**Gallus gallus JCHAIN (Joining chain of multimeric IgA and IgM)**

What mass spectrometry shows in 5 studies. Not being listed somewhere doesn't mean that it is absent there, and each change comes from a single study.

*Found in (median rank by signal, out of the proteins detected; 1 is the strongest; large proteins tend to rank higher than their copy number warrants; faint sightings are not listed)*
egg vitelline membrane | no. 79 of 120 (1 study)
blood plasma | no. 150 of 410 (2 studies, 100 to 210)
bursa of Fabricius (Gallus gallus with Reticuloendotheliosis virus) | no. 2700 of 5600 (1 study)
DT40 cells | no. 2500 of 4100 (1 study)